si:rp71-36a1.3 Uncharacterized protein si:rp71-36a1.3, Danio rerio

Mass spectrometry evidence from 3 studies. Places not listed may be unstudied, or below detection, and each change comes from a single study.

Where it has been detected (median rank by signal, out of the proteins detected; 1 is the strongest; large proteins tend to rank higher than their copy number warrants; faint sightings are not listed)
- atrium	#860 of 5300 (1 study)
- ventricle	#930 of 5000 (1 study)
- PAC2 cells	#2000 of 6400 (1 study)
- liver	#2000 of 5200 (1 study)

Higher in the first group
- day 14 (stationary phase) vs day 8 (exponential phase), in zebrafish PAC2 embryonic cell line cultured cells: 1.6× (n=4)
- day 28 (late stationary phase) vs day 4 (early exponential phase), in zebrafish PAC2 embryonic cell line cultured cells: 2.3× (n=3)
- day 18 (early stationary phase) vs day 7 (mid-exponential phase), in zebrafish PAC2 embryonic cell line cultured cells: 1.9× (n=3)